**Oryza sativa Ferredoxin--nitrite reductase, chloroplastic (Os01g0357100) [Q42997]**

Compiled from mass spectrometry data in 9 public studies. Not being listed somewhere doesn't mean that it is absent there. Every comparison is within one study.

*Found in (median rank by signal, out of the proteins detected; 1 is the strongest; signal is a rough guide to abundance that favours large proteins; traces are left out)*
seedling: rank 150 of 4200 (1 study)
leaf: rank 290 of 2900 (7 studies, 120 to 680)
shoot: rank 660 of 4300 (1 study)
shoot (Oryza sativa with Rhizoctonia solani): rank 720 of 4300 (1 study)
leaf (Oryza sativa with Magnaporthe oryzae): rank 620 of 2300 (1 study)
seed: rank 3900 of 6000 (1 study)

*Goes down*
Schizotetranychus oryzae infestation vs control — leaves of greenhouse-grown Oryza sativa cv. Nipponbare plants — 4.1× (n=3)

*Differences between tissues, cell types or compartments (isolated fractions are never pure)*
seed vs leaf — Oryza sativa — 25× lower (n=3)